BT_1274 (L-fuculose-1-phosphate aldolase), Bacteroides thetaiotaomicron

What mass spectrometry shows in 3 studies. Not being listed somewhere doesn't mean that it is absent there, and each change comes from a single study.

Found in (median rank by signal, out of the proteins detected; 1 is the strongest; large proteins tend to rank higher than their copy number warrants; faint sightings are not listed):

  cultured cells (Bacteroides thetaiotaomicron with Agathobacter rectalis); no. 1200 of 2000 (1 study)
  cultured cells; no. 1100 of 1700 (2 studies, 910 to 1400)

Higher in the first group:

  egg-white protein vs glucose as sole carbon source, in Bacteroides thetaiotaomicron VPI-5482 cultures in minimal medium: quantified only in Egg white (n=3)
  mucin vs glucose as sole carbon source, in Bacteroides thetaiotaomicron VPI-5482 cultures in minimal medium: quantified only in Mucin (n=3)
  soy protein vs glucose as sole carbon source, in Bacteroides thetaiotaomicron VPI-5482 cultures in minimal medium: quantified only in Soy protein (n=3)
  yeast protein vs glucose as sole carbon source, in Bacteroides thetaiotaomicron VPI-5482 cultures in minimal medium: quantified only in Yeast protein (n=3)